## eIF2gamma (Eukaryotic translation initiation factor 2 subunit 3), Drosophila melanogaster [Q24208]

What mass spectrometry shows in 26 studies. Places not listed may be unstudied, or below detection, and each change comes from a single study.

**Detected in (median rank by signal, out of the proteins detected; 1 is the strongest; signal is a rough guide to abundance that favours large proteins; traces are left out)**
  preblastoderm embryo extract; #190 of 2500 (1 study)
  S2R+ cells; #260 of 4200 (1 study)
  embryo; #170 of 1600 (1 study)
  S2 cells; #200 of 1400 (1 study)
  S2 cells (Drosophila melanogaster with Cricket paralysis virus); #200 of 1400 (1 study)
  testis; #460 of 5700 (1 study)
  trachea; #170 of 700 (1 study)
  larva; #550 of 5100 (2 studies, 460 to 650)
  prepupa; #680 of 6900 (1 study)
  head; #650 of 4600 (4 studies, 170 to 840)
  male accessory gland; #380 of 1500 (1 study)
  whole body; #660 of 3100 (3 studies, 400 to 970)
  midgut; #480 of 1400 (3 studies, 330 to 680)
  flight muscle; #650 of 2200 (1 study)
  female reproductive tract; #760 of 1700 (1 study)

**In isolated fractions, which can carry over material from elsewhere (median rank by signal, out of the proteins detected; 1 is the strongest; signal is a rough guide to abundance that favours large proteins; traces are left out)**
  L2-4 cells, chromatin; #110 of 3400 (1 study)
  L2-4 cells, final pellet; #220 of 3300 (1 study)
  ovarian somatic cells, chromatin; #120 of 690 (1 study)
  S2 cells, lipid droplets; #300 of 4100 (1 study)
  L2-4 cells, soluble nuclear extract; #340 of 3800 (1 study)
  L2-4 cells, membranes; #350 of 3900 (1 study)
  embryo, nucleus; #340 of 3600 (1 study)
  Kc167 cells, nucleus; #350 of 3600 (1 study)
  L2-4 cells, cytoplasm; #340 of 3300 (1 study)
  brain, mitochondria; #460 of 2000 (1 study)

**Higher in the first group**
  P. entomophila infection (16 h) vs uninfected, in dissected guts of adult female Drosophila melanogaster: 1.9× (n=5)

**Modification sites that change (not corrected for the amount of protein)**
  K420 SUMOylation (diGly remnant on lysine) (Q24208): 6xHis-SUMO-TR pull-down vs wild-type control pull-down, in ovaries of adult Drosophila melanogaster, Ni-affinity purified and K-GG enriched: quantified only in His-SUMO (n=3)